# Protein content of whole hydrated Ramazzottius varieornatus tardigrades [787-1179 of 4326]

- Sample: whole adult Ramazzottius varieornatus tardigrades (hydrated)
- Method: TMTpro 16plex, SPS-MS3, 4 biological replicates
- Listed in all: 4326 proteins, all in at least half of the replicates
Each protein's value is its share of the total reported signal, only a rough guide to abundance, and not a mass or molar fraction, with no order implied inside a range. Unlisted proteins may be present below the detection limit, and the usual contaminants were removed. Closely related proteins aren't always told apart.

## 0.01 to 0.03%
gene_name,protein
MAHS,Mitochondrial-abundant heat soluble protein
RvY_00063-1,MARVEL domain-containing protein
RvY_00067-1,Beta-galactosidase
RvY_00170-1,Cystatin domain-containing protein
RvY_00261-1,Chitin-binding type-2 domain-containing protein
RvY_00320,TOG domain-containing protein
RvY_00459,Uncharacterized protein
RvY_00572-1,glutamine--fructose-6-phosphate transaminase (isomerizing)
RvY_00616-1,Methionine synthase
RvY_00644-1,Anoctamin
RvY_00650-1,Superoxide dismutase
RvY_00757-1,Protein quiver
RvY_00787-1,Proteasome subunit alpha type
RvY_00806-1,Zinc finger CHCC-type domain-containing protein
RvY_00861-1,carbonyl reductase (NADPH)
RvY_00873-1,Charged multivesicular body protein 7
RvY_00879-1,Uncharacterized protein
RvY_00924,RRM domain-containing protein
RvY_00925-1,BolA
RvY_00930-1,DUF19 domain-containing protein
RvY_00933-1,GST N-terminal domain-containing protein
RvY_01165-1,Signal transducer and activator of transcription
RvY_01269-1,carbonyl reductase (NADPH)
RvY_01272-1,ER membrane protein complex subunit 7 beta-sandwich domain-containing protein
RvY_01312-1,Nose resistant-to-fluoxetine protein N-terminal domain-containing protein
RvY_01351,non-specific serine/threonine protein kinase
RvY_01464-1,MACPF domain-containing protein
RvY_01480-1,Nuclear pore complex protein Nup214 phenylalanine-glycine (FG) domain-containing protein
RvY_01570-1,Mannosyltransferase
RvY_01608-1,Epidermal growth factor receptor substrate 15-like 1
RvY_01620-1,Mitochondrial proton/calcium exchanger protein
RvY_01622-1,Coatomer subunit gamma
RvY_01631-1,Protein quiver
RvY_01767-1,Superoxide dismutase
RvY_01969-1,NADH dehydrogenase [ubiquinone] 1 subunit C2
RvY_02049-1,GCS light chain
RvY_02066,Uncharacterized protein
RvY_02084-1,alpha-L-fucosidase
RvY_02111-1,glutathione transferase
RvY_02171-1,Succinate--CoA ligase
RvY_02209-1,Vacuolar protein sorting-associated protein 29
RvY_02228-1,Phosphoserine aminotransferase
RvY_02265-1,Nucleolar protein 56
RvY_02380-1,alpha-L-fucosidase
RvY_02424-1,SAHS7
RvY_02450-1,ABC transporter domain-containing protein
RvY_02474-1,peptidylprolyl isomerase
RvY_02615-1,Expansin-like EG45 domain-containing protein
RvY_02753-1,Cation-transporting P-type ATPase N-terminal domain-containing protein
RvY_02765-1,Uncharacterized protein
RvY_02785-1,Methyltransferase domain-containing protein
RvY_02825-1,Cullin family profile domain-containing protein
RvY_02973-1,DNA repair protein RAD50
RvY_02983-1,RRM domain-containing protein
RvY_02985-1,ATP synthase subunit
RvY_03004-1,Uroporphyrinogen decarboxylase
RvY_03212-1,Malate dehydrogenase
RvY_03327-1,EIF-4F 25 kDa subunit
RvY_03433-1,RuvB-like helicase
RvY_03517-1,Amino acid transporter
RvY_03649-1,Uncharacterized protein
RvY_03753-1,"phosphoglycerate mutase (2,3-diphosphoglycerate-independent)"
RvY_03858-1,CUB domain-containing protein
RvY_03892-1,Thioredoxin domain-containing protein
RvY_03905-1,"Lon protease homolog, mitochondrial"
RvY_03920-1,Catalase
RvY_03935,glutamine--tRNA ligase
RvY_03968,C-terminal-binding protein
RvY_03981,Uncharacterized protein
RvY_03983-1,ZP domain-containing protein
RvY_04051-1,Sulfatase N-terminal domain-containing protein
RvY_04052-1,EB domain-containing protein
RvY_04098-1,mRNA-decapping enzyme C-terminal domain-containing protein
RvY_04126,Cytochrome P450
RvY_04158-1,Signal peptidase complex catalytic subunit SEC11
RvY_04211-1,Uncharacterized protein
RvY_04238-1,Class II aldolase/adducin N-terminal domain-containing protein
RvY_04296-1,V-SNARE coiled-coil homology domain-containing protein
RvY_04314,Thyroglobulin type-1 domain-containing protein
RvY_04338,Kazal-like domain-containing protein
RvY_04382-1,phosphoacetylglucosamine mutase
RvY_04544-1,Peptidase M12A domain-containing protein
RvY_04640-1,Inosine-5-monophosphate dehydrogenase
RvY_04665-1,Serpin domain-containing protein
RvY_04736-1,Glycine cleavage system P protein
RvY_04769-1,LysM domain-containing protein
RvY_04772-1,PCI domain-containing protein
RvY_04866-1,Aromatic amino acid beta-eliminating lyase/threonine aldolase domain-containing protein
RvY_04905,Importin N-terminal domain-containing protein
RvY_04965-1,RuvB-like helicase
RvY_04982-1,Adapter molecule Crk
RvY_05079-1,RNA helicase
RvY_05181-1,Cytochrome b-c1 complex subunit 6
RvY_05240-1,DUF19 domain-containing protein
RvY_05317-1,cysteine desulfurase
RvY_05324-1,Major facilitator superfamily (MFS) profile domain-containing protein
RvY_05330-1,Alanine dehydrogenase/pyridine nucleotide transhydrogenase N-terminal domain-containing protein
RvY_05401,Uncharacterized protein
RvY_05411-1,Uncharacterized protein
RvY_05413-1,TatD
RvY_05419-1,PCI domain-containing protein
RvY_05466-1,Mitochondrial Rho GTPase
RvY_05495-1,"Inositol 1,4,5-trisphosphate receptor"
RvY_05521-1,RRM domain-containing protein
RvY_05606-1,Uncharacterized protein
RvY_05640-1,Hemerythrin-like domain-containing protein
RvY_05694-1,RanBD1 domain-containing protein
RvY_05705-1,"GTP:AMP phosphotransferase, mitochondrial"
RvY_05713-1,Proteasome subunit beta
RvY_05739-1,Succinate-semialdehyde dehydrogenase
RvY_05740-1,mannitol 2-dehydrogenase
RvY_05777-1,Ribokinase
RvY_05805-1,SH3 domain-containing protein
RvY_05966,Tropomodulin
RvY_06028-1,Uncharacterized protein
RvY_06032-1,Uncharacterized protein
RvY_06042-1,GrpE protein homolog
RvY_06044,Flavin-containing monooxygenase
RvY_06066-1,Acid ceramidase
RvY_06068,Torsin-1A-interacting protein 1/2 AAA+ activator domain-containing protein
RvY_06142-1,WAP domain-containing protein
RvY_06191-1,small monomeric GTPase
RvY_06288,BTB domain-containing protein
RvY_06323-1,Annexin
RvY_06417-1,BIG2 domain-containing protein
RvY_06441-1,"C-1-tetrahydrofolate synthase, cytoplasmic"
RvY_06530-1,"Medium-chain acyl-CoA ligase ACSF2, mitochondrial"
RvY_06637-1,J domain-containing protein
RvY_06662-1,N-acetyl-D-glucosamine kinase
RvY_06716-1,G-protein coupled receptors family 2 profile 1 domain-containing protein
RvY_06734-1,Chitin-binding type-2 domain-containing protein
RvY_06739-1,WAP domain-containing protein
RvY_06817-1,"Enoyl-CoA hydratase, mitochondrial"
RvY_06862-1,DOMON domain-containing protein
RvY_06873-1,AQP10
RvY_06925-1,ethanolamine-phosphate cytidylyltransferase
RvY_06963-1,Eukaryotic translation initiation factor 4C
RvY_06969-1,guanylate kinase
RvY_06986-1,Enoyl reductase (ER) domain-containing protein
RvY_07020-1,Inositol-1-monophosphatase
RvY_07087-1,Uncharacterized protein
RvY_07112-1,CDK5 regulatory subunit-associated protein 3
RvY_07130-1,LRRCT domain-containing protein
RvY_07158-1,Uncharacterized protein
RvY_07166-1,40S ribosomal protein S14
RvY_07169,E3 UFM1-protein ligase 1 homolog
RvY_07222-1,Uncharacterized protein
RvY_07297-1,UBR-type domain-containing protein
RvY_07384-1,Uncharacterized protein
RvY_07438,carbonyl reductase (NADPH)
RvY_07491-1,Splicing factor 3B subunit 3
RvY_07543-1,Tr-type G domain-containing protein
RvY_07594-1,CUB domain-containing protein
RvY_07606-1,Peptidase M14 carboxypeptidase A domain-containing protein
RvY_07637-1,"Enoyl-CoA hydratase, mitochondrial"
RvY_07645-1,Bacterial surface antigen (D15) domain-containing protein
RvY_07661-1,Surfeit locus protein 4 homolog
RvY_07705,Caprin-1 dimerization domain-containing protein
RvY_07733-1,Thioredoxin domain-containing protein
RvY_07763-1,peptide-methionine (S)-S-oxide reductase
RvY_07789-1,ZP domain-containing protein
RvY_07790-1,Mss4-like protein
RvY_07844-1,FAD dependent oxidoreductase domain-containing protein
RvY_07960-1,UBX domain-containing protein
RvY_07967-1,alpha-glucosidase
RvY_07972-1,HMG box domain-containing protein
RvY_07975-1,Metalloendopeptidase
RvY_08000-1,JmjC domain-containing protein
RvY_08070-1,Uncharacterized protein
RvY_08080-1,"NADH dehydrogenase [ubiquinone] 1 beta subcomplex subunit 2, mitochondrial"
RvY_08222-1,Uncharacterized protein
RvY_08236-1,SRP54-type proteins GTP-binding domain-containing protein
RvY_08275-1,Maestro heat-like repeat-containing protein family member 1
RvY_08287,Glutathione S-transferase
RvY_08325-1,TauD/TfdA-like domain-containing protein
RvY_08328-1,"Pyruvate dehydrogenase phosphatase regulatory subunit, mitochondrial"
RvY_08431-1,Uncharacterized protein
RvY_08491-1,Glutamine-dependent NAD(+) synthetase
RvY_08726-1,Eukaryotic translation initiation factor 5
RvY_08741-1,Perilipin
RvY_08754,kynurenine--oxoglutarate transaminase
RvY_08827-1,Alpha-2-macroglobulin receptor-associated protein
RvY_08856-1,Translocon-associated protein subunit delta
RvY_08948-1,Glucosamine 6-phosphate N-acetyltransferase
RvY_08964,Uncharacterized protein
RvY_09019-1,dynamin GTPase
RvY_09029-1,Receptor expression-enhancing protein
RvY_09041-1,Uncharacterized protein
RvY_09070-1,Prefoldin subunit 3
RvY_09207-1,AAA+ ATPase domain-containing protein
RvY_09235-1,Mitochondrial 2-oxoglutarate/malate carrier protein
RvY_09254-1,Dystrophin
RvY_09278-1,CSD domain-containing protein
RvY_09297-1,Uncharacterized protein
RvY_09313-1,Phospholipid-transporting ATPase
RvY_09316,Nuclear receptor 2C2-associated protein
RvY_09320-1,Glutaredoxin domain-containing protein
RvY_09338-1,J domain-containing protein
RvY_09385-1,Splicing factor 3A subunit 1
RvY_09400-1,AP-2 complex subunit alpha
RvY_09449-1,RNA-binding S4 domain-containing protein
RvY_09454-1,Novel acetylcholine receptor chaperone
RvY_09463-1,Aminomethyltransferase
RvY_09478-1,GB1/RHD3-type G domain-containing protein
RvY_09527-1,ribose-5-phosphate isomerase
RvY_09533-1,tryptophan--tRNA ligase
RvY_09603-1,Glucosidase 2 subunit beta
RvY_09625-1,Uncharacterized protein
RvY_09659-1,Protein FAM114A2
RvY_09676-1,26S proteasome non-ATPase regulatory subunit 13
RvY_09721,V-type proton ATPase subunit a
RvY_09740-1,inositol-phosphate phosphatase
RvY_09798-1,"L-2-hydroxyglutarate dehydrogenase, mitochondrial"
RvY_09835-1,Zonadhesin
RvY_09877-1,Peptidase M28 domain-containing protein
RvY_09882-1,Deoxynucleoside kinase domain-containing protein
RvY_09924-1,HP domain-containing protein
RvY_10013,acetate--CoA ligase
RvY_10040-1,Glutathione transferase
RvY_10060-1,SH3 domain-containing protein
RvY_10073-1,Tubulin alpha chain
RvY_10088-1,Polypeptide N-acetylgalactosaminyltransferase
RvY_10140-1,NIPSNAP domain-containing protein
RvY_10211-1,Translocon-associated protein subunit beta
RvY_10292-1,Uncharacterized protein
RvY_10348,Uncharacterized protein
RvY_10464-1,Protein kinase domain-containing protein
RvY_10468-1,Aldehyde dehydrogenase domain-containing protein
RvY_10522-1,Methyltransferase type 11 domain-containing protein
RvY_10573-1,Annexin
RvY_10802-1,SMB domain-containing protein
RvY_10925,Cytochrome P450
RvY_10972-1,inorganic diphosphatase
RvY_11080-1,E2 ubiquitin-conjugating enzyme
RvY_11347-1,BEACH-type PH domain-containing protein
RvY_11358-1,GMP synthase (glutamine-hydrolyzing)
RvY_11360-1,DUF1264 domain-containing protein
RvY_11456-1,Boule
RvY_11475-1,PDZ domain-containing protein
RvY_11592-1,Phosphatidate cytidylyltransferase
RvY_11608-1,Large ribosomal subunit protein eL34
RvY_11680-1,Beta-galactosidase
RvY_11700-1,EB domain-containing protein
RvY_11859-1,GTP-binding nuclear protein
RvY_11919-1,SUEL-type lectin domain-containing protein
RvY_11967-1,Succinyl-CoA:3-ketoacid-coenzyme A transferase
RvY_11984-1,NADH dehydrogenase [ubiquinone] 1 alpha subcomplex subunit 8
RvY_12010-1,"Complement component 1 Q subcomponent-binding protein, mitochondrial"
RvY_12018-1,beta-glucosidase
RvY_12025-1,Cytochrome P450
RvY_12048-1,V-type proton ATPase subunit C
RvY_12069-1,Peptidase M16C associated domain-containing protein
RvY_12070-1,Peptidase M12A domain-containing protein
RvY_12166-1,Isochorismatase domain-containing protein 1
RvY_12172-1,Cytoplasmic aconitate hydratase
RvY_12231-1,Apple domain-containing protein
RvY_12437-1,Peptidase A1 domain-containing protein
RvY_12479,Uncharacterized protein
RvY_12537-1,Uncharacterized protein
RvY_12540,PAW domain-containing protein
RvY_12550-1,ADP-ribosyl cyclase/cyclic ADP-ribose hydrolase
RvY_12572-1,EF-hand domain-containing protein
RvY_12668-1,WAP domain-containing protein
RvY_12682-1,HSP70-11
RvY_12687,Anion exchange protein
RvY_12717-1,UMP-CMP kinase
RvY_12738,Ryanodine receptor
RvY_12740-1,EF-hand domain-containing protein
RvY_12762-1,CUB domain-containing protein
RvY_12827-1,"NADH dehydrogenase [ubiquinone] 1 beta subcomplex subunit 11, mitochondrial"
RvY_12841-1,"Methionine--tRNA ligase, cytoplasmic"
RvY_12861-1,non-specific serine/threonine protein kinase
RvY_12895-1,Microtubule-associated protein RP/EB family member 1
RvY_12907-1,"Medium-chain acyl-CoA ligase ACSF2, mitochondrial"
RvY_13017,Uncharacterized protein
RvY_13051-1,EF-hand domain-containing protein
RvY_13071-1,Proteasome subunit beta
RvY_13077,Transketolase-like pyrimidine-binding domain-containing protein
RvY_13139-1,Uncharacterized protein
RvY_13219-1,non-specific serine/threonine protein kinase
RvY_13227-1,"Trans-1,2-dihydrobenzene-1,2-diol dehydrogenase"
RvY_13260,FAD-binding PCMH-type domain-containing protein
RvY_13294-1,Bulb-type lectin domain-containing protein
RvY_13333-1,YMGG-like Gly-zipper domain-containing protein
RvY_13364-1,Lariat debranching enzyme C-terminal domain-containing protein
RvY_13416,Nudix hydrolase domain-containing protein
RvY_13436-1,Chitin-binding type-2 domain-containing protein
RvY_13526,DUF937 domain-containing protein
RvY_13569-1,Enoyl reductase (ER) domain-containing protein
RvY_13575-1,UBA domain-containing protein
RvY_13672-1,E3 ubiquitin-protein ligase
RvY_13847-1,Multidrug resistance-associated protein 1
RvY_13849,Alpha-mannosidase
RvY_13872,1-phosphatidylinositol 4-kinase
RvY_13923-1,Dolichyl-diphosphooligosaccharide--protein glycosyltransferase subunit 2
RvY_13936-1,Amidase domain-containing protein
RvY_14005-1,Tumor protein D52
RvY_14055-1,COP9 signalosome complex subunit 4
RvY_14124-1,Rho GDP-dissociation inhibitor 1
RvY_14228,CSD domain-containing protein
RvY_14234-1,Lissencephaly-1 homolog
RvY_14242-1,Clu domain-containing protein
RvY_14274-1,AAA+ ATPase domain-containing protein
RvY_14289-1,Citrate transport protein
RvY_14333-1,Protein kinase domain-containing protein
RvY_14355-1,Pre-mRNA-processing factor 19
RvY_14398,I/LWEQ domain-containing protein
RvY_14523-1,Kynureninase
RvY_14568-1,HistoneH1_1
RvY_14571-1,Proteasome inhibitor PI31 subunit
RvY_14597-1,Tubulin gamma chain
RvY_14681-1,K Homology domain-containing protein
RvY_14698-1,Endonuclease/exonuclease/phosphatase domain-containing protein
RvY_14715-1,AAA+ ATPase domain-containing protein
RvY_14805-1,Uncharacterized protein
RvY_14812-1,Serpin domain-containing protein
RvY_14833-1,Uncharacterized protein
RvY_14841,Uncharacterized protein
RvY_14932,MARVEL domain-containing protein
RvY_14973,Protein kinase domain-containing protein
RvY_15000-1,Eukaryotic translation initiation factor 3 subunit G
RvY_15029-1,Protein unc-45 homolog B
RvY_15108-1,Structural maintenance of chromosomes protein
RvY_15197-1,Lysosomal Pro-X carboxypeptidase
RvY_15264-1,Peptidase S1 domain-containing protein
RvY_15333-1,Uncharacterized protein
RvY_15390-1,PB1 domain-containing protein
RvY_15407-1,Large ribosomal subunit protein uL23 N-terminal domain-containing protein
RvY_15410-1,acetyl-CoA C-acetyltransferase
RvY_15424-1,40S ribosomal protein S26
RvY_15428-1,OCIA domain-containing protein
RvY_15460-1,Tubulin alpha chain
RvY_15503-1,"NADH dehydrogenase [ubiquinone] iron-sulfur protein 4, mitochondrial"
RvY_15653-1,PCI domain-containing protein
RvY_15703-1,Ancestral coatomer element 1 Sec16/Sec31 domain-containing protein
RvY_15763-1,Ribosome maturation protein SBDS
RvY_15820-1,Large ribosomal subunit protein eL30
RvY_15890-1,Endoplasmic reticulum resident protein 29 C-terminal domain-containing protein
RvY_15900-1,40S ribosomal protein S27
RvY_15940-1,"Short-chain specific acyl-CoA dehydrogenase, mitochondrial"
RvY_15966-1,Ribonuclease II/R domain-containing protein
RvY_15973-1,LTD domain-containing protein
RvY_16007,Uncharacterized protein
RvY_16021-1,K Homology domain-containing protein
RvY_16151-1,AAA+ ATPase domain-containing protein
RvY_16235,Hypervirulence associated protein TUDOR domain-containing protein
RvY_16361-1,Peptidase metallopeptidase domain-containing protein
RvY_16375-1,Uncharacterized protein
RvY_16463,methylcrotonoyl-CoA carboxylase
RvY_16534-1,CCR4-NOT transcription complex subunit 1
RvY_16575-1,Enoyl reductase (ER) domain-containing protein
RvY_16579-2,Glycine zipper domain-containing protein
RvY_16586-1,PDZ GRASP-type domain-containing protein
RvY_16600-1,Uncharacterized protein
RvY_16685-1,Uncharacterized protein
RvY_16828-1,NADP-dependent oxidoreductase domain-containing protein
RvY_16965-1,Tyrosine--tRNA ligase
RvY_16986-1,Transmembrane emp24 domain-containing protein bai
RvY_17004-1,PWWP domain-containing protein
RvY_17069-1,3-oxo-5-alpha-steroid 4-dehydrogenase C-terminal domain-containing protein
RvY_17139-4,Uncharacterized protein
RvY_17175,Uncharacterized protein
RvY_17338-1,Glutathione S-transferase
RvY_17368-1,Arf-GAP domain-containing protein
RvY_17604-1,PX domain-containing protein
RvY_17702-1,Uncharacterized protein
RvY_17712-1,arginine--tRNA ligase
RvY_17826-1,RNA helicase
RvY_17827-1,Large subunit GTPase 1 homolog
RvY_17842-1,Hemerythrin-like domain-containing protein
RvY_17865,"Enoyl-CoA hydratase, mitochondrial"
RvY_17890-1,PDZ domain-containing protein
RvY_17905-1,HSP20-5
RvY_17940-1,AIMP2 thioredoxin-like domain-containing protein
RvY_18006-1,Attacin C-terminal domain-containing protein
RvY_18100,Nucleoprotein TPR
RvY_18167-1,Dynein light chain
RvY_18222-1,FABP1
RvY_18224-1,Ubiquitin-like-conjugating enzyme ATG3
RvY_18230-1,Methanethiol oxidase
RvY_18348-1,Uncharacterized protein
RvY_18422-1,GH18 domain-containing protein
RvY_18443,UBC core domain-containing protein
RvY_18474-1,NADH:ubiquinone oxidoreductase-like 20kDa subunit domain-containing protein
RvY_18492-1,Gamma-glutamyltransferase
RvY_18515-1,NADH-ubiquinone oxidoreductase MNLL subunit
RvY_18535,sarcosine oxidasee (formaldehyde-forming)
RvY_18603,Density-regulated protein
RvY_18923,EF-hand domain-containing protein
RvY_18979-1,inorganic diphosphatase
RvY_19195-1,Globin family profile domain-containing protein
RvY_19222-1,Golgi phosphoprotein 3
RvY_19242-1,Signal recognition particle subunit SRP68